## Chromatin modification-related protein MEAF6 (Meaf6) in Rattus norvegicus

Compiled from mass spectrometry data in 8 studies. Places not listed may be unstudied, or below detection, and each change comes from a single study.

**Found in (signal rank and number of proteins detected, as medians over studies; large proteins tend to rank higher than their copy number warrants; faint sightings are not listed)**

* INS-1E cells; #2200 of 6300 (2 studies, 1200 to 3200)
* INS-1 cells; #2700 of 5000 (1 study)
* primitive heart tube; #3200 of 7100 (1 study)
* heart primordium; #3400 of 7200 (1 study)
* bone marrow mesenchymal stromal cells; #4100 of 7300 (1 study)
* kidney; #4200 of 7600 (2 studies, 4200 to 4300)

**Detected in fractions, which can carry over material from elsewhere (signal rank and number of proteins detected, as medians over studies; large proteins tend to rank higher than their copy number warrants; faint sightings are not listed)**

* INS-1E cells, nucleus; #960 of 9300 (1 study)
* INS-1E cells, membranes; #1600 of 9300 (1 study)

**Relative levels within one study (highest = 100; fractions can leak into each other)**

* fractions of INS-1E cells: nucleus 100, membranes 30, whole 13, cytoplasm 4

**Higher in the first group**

* NHE6 knockout vs wild type, in hippocampus of young (1.5-month-old) male rats: 1.3× (n=7)

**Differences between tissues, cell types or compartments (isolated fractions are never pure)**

* cytoplasm vs total lysate, in Rattus norvegicus INS-1E cells: 4.6× lower (n=3)
* membrane fraction vs total lysate, in Rattus norvegicus INS-1E cells: 1.8× higher (n=3)
* nucleus vs total lysate, in Rattus norvegicus INS-1E cells: 7.2× higher (n=3)